Title: Bacillus subtilis phoR, Alkaline phosphatase synthesis sensor protein PhoR

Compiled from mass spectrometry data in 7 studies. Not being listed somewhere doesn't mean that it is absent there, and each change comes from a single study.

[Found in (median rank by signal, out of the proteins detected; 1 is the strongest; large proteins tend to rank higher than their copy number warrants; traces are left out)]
spores [no. 830 of 1800 (1 study)]
pellicle biofilm [no. 1000 of 2500 (1 study)]
cultured cells [no. 1000 of 1700 (5 studies, 480 to 1400)]

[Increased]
transition phase vs late exponential phase, wild type, in Bacillus subtilis 168 cells grown in LB: 2.6x (n=4)
transition phase vs late exponential phase, ymcA deletion, in Bacillus subtilis 168 cells grown in LB: 3.1x (n=4)